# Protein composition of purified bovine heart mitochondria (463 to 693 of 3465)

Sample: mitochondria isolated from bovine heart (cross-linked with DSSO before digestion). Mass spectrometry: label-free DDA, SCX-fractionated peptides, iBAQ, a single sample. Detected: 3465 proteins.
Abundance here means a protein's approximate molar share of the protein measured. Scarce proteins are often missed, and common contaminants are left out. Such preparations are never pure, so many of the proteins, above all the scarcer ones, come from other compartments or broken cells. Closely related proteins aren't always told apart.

- LAMC1, Laminin subunit gamma 1 [F1MD77]  130 ppm
- GLS, Glutaminase [A0A3Q1LM35]  130 ppm
- SCO1, Protein SCO1 homolog, mitochondrial [A1A4J8]  130 ppm, usual location: mitochondrion
- SSPN, Sarcospan [E1BKV5]  130 ppm
- RPL8, Large ribosomal subunit protein uL2 [Q3T0S6]  130 ppm, usual location: cytoplasm
- SLC4A1, Anion exchange protein [A0A3Q1MR36]  120 ppm
- PDIA6, Protein disulfide isomerase family A member 6 [F6QH94]  120 ppm
- A0A3Q1M3E8, CEBPZ opposite strand  120 ppm
- ARMC10, Armadillo repeat containing 10 [A0A3Q1MK64]  120 ppm
- PTRH2, Peptidyl-tRNA hydrolase 2, mitochondrial [Q3ZBL5]  120 ppm, usual location: mitochondrion
- GSTK1, Glutathione S-transferase kappa [F1MRG0]  120 ppm
- CYB5A, Cytochrome b5 [P00171]  120 ppm, usual location: endoplasmic reticulum and microsome membrane
- ATAD1, Outer mitochondrial transmembrane helix translocase [F6QV99]  120 ppm, usual location: mitochondrion and peroxisome
- MTARC2, Mitochondrial amidoxime reducing component 2 [Q1LZH1]  120 ppm, usual location: mitochondrion and peroxisome
- MRPL40, Mitochondrial ribosomal protein L40 [F1N1R3]  120 ppm
- KRAS, KRAS proto-oncogene, GTPase [A0A3Q1LMP2]  120 ppm
- NLRX1, NLR family member X1 [F1MUU5]  120 ppm
- FABP3, Fatty acid-binding protein, heart [P10790]  120 ppm, usual location: cytoplasm and mitochondrion
- TMEM177, Transmembrane protein 177 [E1BDP4]  120 ppm
- DNAJA3, DnaJ (Hsp40) homolog, subfamily A, member 3 [A1A4J9]  120 ppm
- RPL27A, Large ribosomal subunit protein uL15 [Q56K03]  120 ppm, usual location: cytoplasm
- PPIF, Peptidyl-prolyl cis-trans isomerase F, mitochondrial [P30404]  120 ppm, usual location: mitochondrion
- ETFRF1, Electron transfer flavoprotein regulatory factor 1 [Q0VCR0]  120 ppm, usual location: mitochondrion
- CHCHD9, Coiled-coil-helix-coiled-coil-helix domain containing 9 [Q3ZCI0]  120 ppm
- ADIPOQ, Adiponectin [Q3Y5Z3]  120 ppm, usual location: secreted
- NDUFAF7, Protein arginine methyltransferase NDUFAF7, mitochondrial [Q2KHV5]  120 ppm, usual location: mitochondrion
- CD81, CD81 antigen [Q3ZCD0]  120 ppm, usual location: cell membrane and basolateral cell membrane
- MRPL49, Large ribosomal subunit protein mL49 [Q5EA71]  120 ppm, usual location: mitochondrion
- RAB18, Ras-related protein Rab-18 [Q0IIG8]  120 ppm, usual location: endoplasmic reticulum and Golgi
- RPL13, Large ribosomal subunit protein eL13 [Q56JZ1]  120 ppm, usual location: cytoplasm
- SLMAP, Sarcolemma associated protein [A0A3Q1NKS0]  120 ppm
- HSPG2, Heparan sulfate proteoglycan 2 [F1MER7]  120 ppm
- VAMP3, Vesicle-associated membrane protein 3 [Q2KJD2]  120 ppm, usual location: early endosome membrane and recycling endosome membrane
- GNAI2, G protein subunit alpha i2 [A7MBH9]  120 ppm
- LYRM4, LYR motif-containing protein 4 [Q0VCG0]  110 ppm, usual location: mitochondrion and nucleus
- OAT, Ornithine aminotransferase, mitochondrial [Q3ZCF5]  110 ppm, usual location: mitochondrion
- MRPS17, Small ribosomal subunit protein uS17m [P82916]  110 ppm, usual location: mitochondrion
- PCBP1, Poly(rC)-binding protein 1 [Q5E9A3]  110 ppm, usual location: nucleus and cytoplasm
- PMPCA, Mitochondrial-processing peptidase subunit alpha [Q0P5M8]  110 ppm, usual location: mitochondrion
- ACAD9, Acyl-CoA dehydrogenase family member 9 [A0A3Q1MP25]  110 ppm
- CD99, CD99 molecule [A0A3Q1NN33]  110 ppm
- ATP2B4, Plasma membrane calcium-transporting ATPase 4 [D3K0R6]  110 ppm, usual location: cell membrane and cell projection
- FDX1, Adrenodoxin, mitochondrial [P00257]  110 ppm, usual location: mitochondrion
- PPIB, Peptidyl-prolyl cis-trans isomerase B [P80311]  110 ppm, usual location: endoplasmic reticulum and melanosome
- LOC533308, NifU_N domain-containing protein [A0A3Q1M5D7]  110 ppm
- PDF, Peptide deformylase [F1N5S7]  110 ppm
- CTSD, Cathepsin D [P80209]  110 ppm, usual location: lysosome and melanosome
- YWHAG, 14-3-3 protein gamma [P68252]  110 ppm, usual location: cytoplasm and cytosol
- MRPL43, Large ribosomal subunit protein mL43 [Q95KE5]  110 ppm, usual location: mitochondrion
- CKAP4, Cytoskeleton associated protein 4 [F1ME65]  110 ppm
- SGCB, Beta-sarcoglycan [A6QP70]  110 ppm, usual location: cell membrane and sarcolemma
- MYL12B/MYL9, Myosin regulatory light chain 12B [A4IF97]  110 ppm
- CAPZB, F-actin-capping protein subunit beta [A0A3Q1N8A3]  110 ppm
- CLPP, ATP-dependent Clp protease proteolytic subunit, mitochondrial [Q2KHU4]  110 ppm, usual location: mitochondrion
- RPL7, Large ribosomal subunit protein uL30 [Q58DT1]  110 ppm, usual location: cytoplasm
- BPHL, Biphenyl hydrolase like [F1MFG7]  110 ppm
- RAB14, RAB14 protein [Q3ZBG1]  110 ppm
- GC, Vitamin D-binding protein [Q3MHN5]  100 ppm, usual location: secreted
- MARCKS, Myristoylated alanine-rich C-kinase substrate [P12624]  100 ppm, usual location: cell membrane and cytoplasm
- TMEM223, Transmembrane protein 223 [A5PJW2]  100 ppm, usual location: mitochondrion
- HIST2H2AB, Histone H2A [F2Z4I6]  100 ppm
- TMEM11, Transmembrane protein 11, mitochondrial [A5D7N3]  100 ppm, usual location: mitochondrion
- PRDX2, Peroxiredoxin-2 [Q9BGI3]  100 ppm, usual location: cytoplasm
- ITGB1, Integrin beta [A0A140T8D2]  100 ppm
- MT-CYB, Cytochrome b [P00157]  100 ppm, usual location: mitochondrion
- SQOR, Pyr_redox_2 domain-containing protein [F1MKF8]  100 ppm
- FKBP1A, Peptidyl-prolyl cis-trans isomerase FKBP1A [P18203]  100 ppm, usual location: cytoplasm and cytosol
- NDRG2, Protein NDRG2 [Q3ZBA8]  100 ppm, usual location: cytoplasm and perinuclear region
- RPL36, Large ribosomal subunit protein eL36 [Q3T171]  100 ppm, usual location: cytoplasm and cytosol
- MYOM2, Myomesin 2 [E1BF23]  100 ppm
- HNRNPA2B1, Heterogeneous nuclear ribonucleoproteins A2/B1 [A0A3Q1MME4]  100 ppm
- RAB10, RAB10 protein [A6QLS9]  99 ppm
- TIMM17B, Mitochondrial import inner membrane translocase subunit Tim17-B [Q2HJE9]  99 ppm, usual location: mitochondrion
- COX15, Heme A synthase COX15 [Q08DG6]  98 ppm, usual location: mitochondrion
- SGCA, Sarcoglycan alpha [F1N4P2]  98 ppm
- MRPL46, Large ribosomal subunit protein mL46 [Q3SZ22]  98 ppm, usual location: mitochondrion
- MTX1, Metaxin-1 [Q2TBS1]  98 ppm, usual location: mitochondrion
- NIPSNAP3A, Uncharacterized protein [G3X6L8]  98 ppm
- CD59, CD59 molecule [Q32PA1]  97 ppm
- A0A3Q1MHP4, Uncharacterized protein  97 ppm
- TUBB5, Tubulin beta-5 chain [Q2KJD0]  97 ppm, usual location: cytoplasm and cytoskeleton
- RPL12, Large ribosomal subunit protein uL11 [P61284]  96 ppm, usual location: cytoplasm
- MSN, Moesin [Q2HJ49]  96 ppm, usual location: cell membrane and cytoplasm
- PNP, Purine nucleoside phosphorylase [P55859]  96 ppm, usual location: cytoplasm
- CANX, Calnexin [A7Z066]  95 ppm
- DSC2, Desmocollin-2 [P33545]  94 ppm, usual location: cell membrane and cell junction
- PMPCB, Mitochondrial-processing peptidase subunit beta [Q3SZ71]  94 ppm, usual location: mitochondrion
- MRPL1, Large ribosomal subunit protein uL1m [A6QPQ5]  93 ppm, usual location: mitochondrion
- PCMT1, Protein-L-isoaspartate(D-aspartate) O-methyltransferase [P15246]  93 ppm, usual location: cytoplasm and cytosol
- PLIN4, Perilipin 4 [A0A3Q1MBG9]  93 ppm
- TUBA4A, Tubulin alpha-4A chain [P81948]  93 ppm, usual location: cytoplasm and cytoskeleton
- CAV2, Caveolin-2 [Q66WT7]  92 ppm, usual location: nucleus and cytoplasm
- MLYCD, MLYCD protein [A5PJC5]  92 ppm
- ACOT9, Acyl-coenzyme A thioesterase 9, mitochondrial [Q3SWX2]  92 ppm, usual location: mitochondrion
- RAB35, RAB35 protein [A5D7E0]  91 ppm
- SPG7, SPG7 protein [A7E2Z6]  91 ppm
- PDLIM5, PDZ and LIM domain 5 [A0A3Q1N6S6]  90 ppm
- RPS9, Small ribosomal subunit protein uS4 [A6QLG5]  90 ppm, usual location: cytoplasm and nucleus
- PPTC7, Protein phosphatase [E1BEW5]  90 ppm
- CAPZA1, F-actin-capping protein subunit alpha-1 [A4FUA8]  90 ppm, usual location: cytoplasm and cytoskeleton
- H1FX, H15 domain-containing protein [F1MMU4]  90 ppm
- SLC25A24, Mitochondrial adenyl nucleotide antiporter SLC25A24 [A5PJZ1]  89 ppm, usual location: mitochondrion
- VAPB, Vesicle-associated membrane protein-associated protein B [A2VDZ9]  89 ppm, usual location: endoplasmic reticulum
- PGRMC2, Progesterone receptor membrane component 2 [F6QJJ8]  89 ppm
- SCCPDH, Saccharopine dehydrogenase-like oxidoreductase [Q3T067]  89 ppm
- MRPS23, Small ribosomal subunit protein mS23 [Q2NL27]  88 ppm, usual location: mitochondrion
- CYB5B, Cytochrome b5 type B [A0A3S5ZPI7]  88 ppm
- FLOT1, Flotillin-1 [Q08DN8]  88 ppm, usual location: cell membrane and endosome
- ABCB7, ATP binding cassette subfamily B member 7 [A0A3Q1MAA0]  88 ppm
- HSPA1A/HSPA1B, Heat shock 70 kDa protein 1A [Q27975]  87 ppm, usual location: cytoplasm and nucleus
- SORBS1, Sorbin and SH3 domain containing 1 [A0A3Q1MHH3]  87 ppm
- FLOT2, Flotillin-2 [A6QLR4]  87 ppm, usual location: cell membrane and membrane
- YWHAH, 14-3-3 protein eta [P68509]  87 ppm, usual location: cytoplasm
- RHOG, Ras homolog family member G [Q1RMI2]  86 ppm
- SLIRP, SRA stem-loop-interacting RNA-binding protein, mitochondrial [Q32P59]  86 ppm, usual location: mitochondrion and nucleus
- BCKDK, Branched-chain alpha-ketoacid dehydrogenase kinase [Q2KJG8]  85 ppm, usual location: mitochondrion
- WARS1, Tryptophan--tRNA ligase, cytoplasmic [P17248]  85 ppm, usual location: cytoplasm
- MTFR1L, Mitochondrial fission regulator 1-like [Q3ZBW7]  85 ppm, usual location: mitochondrion
- AHNAK, AHNAK nucleoprotein [A0A3Q1NE82]  85 ppm
- MRPS7, Small ribosomal subunit protein uS7m [Q3T040]  85 ppm, usual location: mitochondrion
- BANF1, Barrier-to-autointegration factor [P61283]  85 ppm, usual location: nucleus and chromosome
- NFS1, NFS1 protein [A5PKG4]  84 ppm
- VCP, Transitional endoplasmic reticulum ATPase [Q3ZBT1]  84 ppm, usual location: cytoplasm and cytosol
- SLC27A1, Long-chain fatty acid transport protein 1 [Q3ZKN0]  84 ppm, usual location: cell membrane and endomembrane system
- CRYZ, Zeta-crystallin [O97764]  84 ppm, usual location: cytoplasm
- C5H12orf73, Chromosome 5 C12orf73 homolog [G3N1R3]  83 ppm
- RPS27, Small ribosomal subunit protein eS27 [Q2KHT7]  83 ppm, usual location: cytoplasm and nucleus
- MLIP, Muscular LMNA interacting protein [A0A3Q1M3J6]  83 ppm
- HSPA6, Heat shock protein family A (Hsp70) member 6 [F1MWU9]  83 ppm
- LPCAT3, Lysophospholipid acyltransferase 5 [Q3SZL3]  82 ppm, usual location: endoplasmic reticulum
- LAMB2, Uncharacterized protein [E1BDK6]  81 ppm
- RPL6, Large ribosomal subunit protein eL6 [Q58DQ3]  81 ppm, usual location: cytoplasm and cytosol
- RPL30, Large ribosomal subunit protein eL30 [Q3T0D5]  81 ppm, usual location: cytoplasm
- LOC532875, AAA domain-containing protein [E1BFQ0]  80 ppm
- CCDC127, CCDC127 protein [A4FUC7]  80 ppm
- STX7, Syntaxin-7 [Q3ZBT5]  80 ppm, usual location: early endosome membrane
- MRPL17, Large ribosomal subunit protein bL17m [Q3T0L3]  80 ppm, usual location: mitochondrion
- D2HGDH, D-2-hydroxyglutarate dehydrogenase, mitochondrial [Q1JPD3]  80 ppm, usual location: mitochondrion
- TIMM10, Mitochondrial import inner membrane translocase subunit Tim10 [Q2NKR1]  79 ppm, usual location: mitochondrion
- TRDN, Asp-B-Hydro_N domain-containing protein [F1MDY1]  79 ppm
- GNG12, Guanine nucleotide-binding protein G(I)/G(S)/G(O) subunit gamma-12 [Q28024]  79 ppm, usual location: cell membrane
- SLC8A1, Sodium/calcium exchanger 1 [P48765]  79 ppm, usual location: cell membrane
- UBE2N, Ubiquitin-conjugating enzyme E2 N [Q0P5K3]  79 ppm
- ABCB8, ATP binding cassette subfamily B member 8 [G3MYQ9]  79 ppm
- NDUFAF6, NADH dehydrogenase (ubiquinone) complex I, assembly factor 6 [A7YVD7]  78 ppm, usual location: mitochondrion
- MRPS21, Small ribosomal subunit protein bS21m [P82920]  78 ppm, usual location: mitochondrion
- ANXA5, Annexin A5 [P81287]  77 ppm
- EEF1D, Elongation factor 1-delta [A5D989]  77 ppm
- RPL10A, Large ribosomal subunit protein uL1 [Q5E9E6]  77 ppm, usual location: cytoplasm
- DEFB2/DEFB3/DEFB8/…, Beta-defensin 2 [P46160]  77 ppm, usual location: secreted
- ANXA11, Annexin A11 [P27214]  77 ppm, usual location: cytoplasm and melanosome
- RPL9, Large ribosomal subunit protein uL6 [Q3SYR7]  76 ppm, usual location: cytoplasm
- IBA57, IBA57, iron-sulfur cluster assembly [E1BC94]  76 ppm
- MRPL44, Large ribosomal subunit protein mL44 [Q2KIS2]  76 ppm, usual location: mitochondrion
- AGPAT5, 1-acylglycerol-3-phosphate O-acyltransferase 5 [A0A3S5ZPU2]  76 ppm
- ARHGDIA, Rho GDP-dissociation inhibitor 1 [P19803]  76 ppm, usual location: cytoplasm
- SHMT2, Serine hydroxymethyltransferase, mitochondrial [Q3SZ20]  76 ppm, usual location: mitochondrion and cytoplasm
- COX16, Cytochrome c oxidase assembly protein COX16 homolog, mitochondrial [Q2NKS2]  75 ppm, usual location: mitochondrion
- FGA, Fibrinogen alpha chain [P02672]  75 ppm, usual location: secreted
- MRPS22, Small ribosomal subunit protein mS22 [P82649]  75 ppm, usual location: mitochondrion
- MRPL16, Large ribosomal subunit protein uL16m [Q3T0J3]  75 ppm, usual location: mitochondrion
- PTGR3, Prostaglandin reductase-3 [Q24K16]  75 ppm, usual location: peroxisome
- PFN1, Profilin-1 [P02584]  75 ppm, usual location: cytoplasm and cytoskeleton
- EEF2, Elongation factor 2 [Q3SYU2]  74 ppm, usual location: cytoplasm and nucleus
- UQCC4, Ubiquinol-cytochrome c reductase complex assembly factor 4 [Q1ECT8]  74 ppm, usual location: mitochondrion
- COQ2, 4-hydroxybenzoate polyprenyltransferase, mitochondrial [Q2KIQ4]  74 ppm, usual location: mitochondrion
- REEP5, Receptor expression-enhancing protein 5 [Q29RM3]  74 ppm, usual location: endoplasmic reticulum and sarcoplasmic reticulum membrane
- RPL13A, Large ribosomal subunit protein uL13 [Q3SZ90]  74 ppm, usual location: cytoplasm
- LOC100847119, Uncharacterized protein [F1N160]  74 ppm
- CD9, CD9 antigen [P30932]  73 ppm, usual location: cell membrane and membrane
- DHODH, Dihydroorotate dehydrogenase (quinone), mitochondrial [Q5E9W3]  73 ppm, usual location: mitochondrion
- PRKAR2A, cAMP-dependent protein kinase type II-alpha regulatory subunit [P00515]  73 ppm, usual location: cytoplasm and cell membrane
- P4HB, Protein disulfide-isomerase [P05307]  73 ppm, usual location: endoplasmic reticulum and melanosome
- UQCC1, Ubiquinol-cytochrome c reductase complex assembly factor 1 [Q2YDG5]  73 ppm
- RTN4IP1, NAD(P)H oxidoreductase RTN4IP1, mitochondrial [Q0VC50]  73 ppm, usual location: mitochondrion
- RPL18A, Large ribosomal subunit protein eL20 [Q3T003]  72 ppm, usual location: cytoplasm
- EPHX1, Epoxide hydrolase [Q3ZCJ6]  72 ppm
- PGAM1, Phosphoglycerate mutase 1 [Q3SZ62]  72 ppm
- GPX4, Phospholipid hydroperoxide glutathione peroxidase [Q9N2J2]  71 ppm, usual location: mitochondrion and cytoplasm
- ISCA1, Iron-sulfur cluster assembly 1 homolog, mitochondrial [Q3SZG8]  71 ppm, usual location: mitochondrion
- LDB3, LIM domain binding 3 [G3N3C9]  71 ppm
- SFXN4, Sideroflexin-4 [Q3T0M2]  71 ppm, usual location: mitochondrion
- TLN2, Talin 2 [F1MQI1]  71 ppm
- TF, Serotransferrin [Q29443]  70 ppm, usual location: secreted
- YWHAB, 14-3-3 protein beta/alpha [P68250]  70 ppm, usual location: cytoplasm and melanosome
- HNRNPK, Heterogeneous nuclear ribonucleoprotein K [Q3T0D0]  70 ppm, usual location: cytoplasm and nucleus
- RPL22, Uncharacterized protein [F1N301]  70 ppm
- SARS2, Serine--tRNA ligase, mitochondrial [Q9N0F3]  70 ppm, usual location: mitochondrion
- MRPL53, Large ribosomal subunit protein mL53 [Q2HJF1]  70 ppm, usual location: mitochondrion
- LAMA2, Laminin subunit alpha 2 [F1MMT2]  70 ppm
- P00974, Pancreatic trypsin inhibitor  69 ppm, usual location: secreted
- FAM210B, Chromosome 20 open reading frame 108 ortholog [A1A4K7]  69 ppm
- CNP, 2',3'-cyclic-nucleotide 3'-phosphodiesterase [P06623]  69 ppm, usual location: membrane and melanosome
- TINAGL1, Tubulointerstitial nephritis antigen like 1 [E1B9H1]  68 ppm
- TOMM5, Mitochondrial import receptor subunit TOM5 homolog [A8YXZ8]  68 ppm, usual location: mitochondrion
- STBD1, Starch binding domain 1 [E1BAJ4]  68 ppm
- KYAT3, Kynurenine--oxoglutarate transaminase 3 [Q0P5G4]  68 ppm
- MRPS18B, Small ribosomal subunit protein mS40 [P82918]  68 ppm, usual location: mitochondrion
- ADD3, Adducin 3 [Q08E01]  68 ppm
- PEBP1, Phosphatidylethanolamine-binding protein 1 [P13696]  68 ppm, usual location: cytoplasm
- MRPS9, Small ribosomal subunit protein uS9m [Q58DQ5]  68 ppm, usual location: mitochondrion
- S100A10, Protein S100-A10 [P60902]  68 ppm
- TIMM23, Mitochondrial import inner membrane translocase subunit Tim23 [A4IFL0]  67 ppm, usual location: mitochondrion
- MSRA, Mitochondrial peptide methionine sulfoxide reductase [P54149]  67 ppm, usual location: mitochondrion
- ART3, NAD(P)(+)--arginine ADP-ribosyltransferase [Q3T074]  67 ppm
- TOMM6, Mitochondrial import receptor subunit TOM6 homolog [Q56JY4]  67 ppm, usual location: mitochondrion
- EHD4, EH domain containing 4 [E1BJV0]  67 ppm
- TMED10, Transmembrane emp24 domain-containing protein 10 [Q5E971]  67 ppm, usual location: endoplasmic reticulum and Golgi
- PGK1, Phosphoglycerate kinase 1 [Q3T0P6]  67 ppm, usual location: cytoplasm and cytosol
- SDHAF2, Succinate dehydrogenase assembly factor 2, mitochondrial [Q3ZBC2]  67 ppm, usual location: mitochondrion
- MRPL48, Large ribosomal subunit protein mL48 [Q2YDI5]  66 ppm, usual location: mitochondrion
- CAVIN3, Caveolae-associated protein 3 [A4FV37]  66 ppm, usual location: cytoplasm and membrane
- MRPL50, Large ribosomal subunit protein mL50 [Q2KI49]  66 ppm, usual location: mitochondrion
- P13753, BOLA class I histocompatibility antigen, alpha chain BL3-7  65 ppm, usual location: membrane
- ARL8B, ADP-ribosylation factor-like protein 8B [Q2KI07]  64 ppm, usual location: late endosome membrane and lysosome
- GSTP1, Glutathione S-transferase P [P28801]  64 ppm, usual location: cytoplasm and mitochondrion
- MYL7, Myosin light chain 7 [F1N2V9]  64 ppm
- MRPL45, Large ribosomal subunit protein mL45 [Q3T142]  64 ppm, usual location: mitochondrion
- NPM1, Nucleophosmin [Q3T160]  64 ppm, usual location: nucleus and nucleolus
- THY1, Thy-1 cell surface antigen [Q3SX33]  64 ppm
- MYADM, Myeloid-associated differentiation marker [Q0VCK1]  64 ppm
- GSN, Gelsolin [F1N1I6]  64 ppm
- MYO1C, Unconventional myosin-Ic [Q27966]  64 ppm, usual location: cytoplasm and nucleus
- RPL26, Large ribosomal subunit protein uL24 [P61257]  63 ppm, usual location: cytoplasm
- ACYP2, Acylphosphatase-2 [P07033]  63 ppm
- DTNA, Dystrobrevin [A0A3Q1NLH2]  63 ppm
- AADAT, Kynurenine/alpha-aminoadipate aminotransferase, mitochondrial [Q5E9N4]  63 ppm, usual location: mitochondrion
- BLVRB, Flavin reductase (NADPH) [P52556]  63 ppm, usual location: cytoplasm
- MRPL33, Large ribosomal subunit protein bL33m [Q3SZ47]  63 ppm, usual location: mitochondrion
- TFRC, Transferrin receptor [E1BIG6]  63 ppm
- MRPL19, Large ribosomal subunit protein bL19m [Q2HJI0]  63 ppm, usual location: mitochondrion